## Respiratory growth induced protein 2 (RGI2), Saccharomyces cerevisiae

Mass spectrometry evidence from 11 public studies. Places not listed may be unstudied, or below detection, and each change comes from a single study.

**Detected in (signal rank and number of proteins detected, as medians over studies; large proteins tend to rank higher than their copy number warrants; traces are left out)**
  meiotic cells: no. 520 of 2600 (1 study)
  colonies: no. 1200 of 2500 (1 study)

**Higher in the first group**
  diploid SK1 budding yeast cells; 10 h vs 0 h in sporulation medium: 2.2x (n=3)
  Saccharomyces cerevisiae BY4741 cells; 2 h glycerol at 37°C vs glucose, wild type: 100x (n=4)
  Saccharomyces cerevisiae cells; ethanol vs glucose as carbon source, wild type: quantified only in WT ethanol (n=4)
  whole cells of Saccharomyces cerevisiae strain BY4741; oleate vs glucose as carbon source: quantified only in oleate (n=4)
  haploid Saccharomyces cerevisiae cells grown in SCD medium; glucose starvation in SC medium for 20 h vs exponential growth in glucose medium: 16x (n=4)
  haploid Saccharomyces cerevisiae cells grown in SCD medium; prior heat shock vs no heat shock, 1 h glucose starvation: 2.7x (n=4)

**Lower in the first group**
  glucose-limited chemostat cultures of Saccharomyces cerevisiae CEN.PK113-7D; two-compartment scale-down system with glucose gradients vs single well-mixed chemostat: 4.3x (n=18)
  Saccharomyces cerevisiae cells; 30 min recovery vs YPE growth, wild type: 43x (n=3)
  Saccharomyces cerevisiae cells; 2 h recovery vs YPE growth, wild type: 23x (n=3)
  Saccharomyces cerevisiae cells grown on synthetic minimal glucose medium for 24 h; PMR1 deletion vs wild type: 1.7x (n=3)
  haploid Saccharomyces cerevisiae cells grown in SCD medium; antimycin A vs no antimycin A, 20 h glucose starvation: 13x (n=4)

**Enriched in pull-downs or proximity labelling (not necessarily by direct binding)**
  anti-FLAG pull-downs from lysed mitochondria of Saccharomyces cerevisiae; Phb2-FLAG pull-down vs untagged wild-type control, LDS elution: quantified only in Phb2-FLAG (n=3)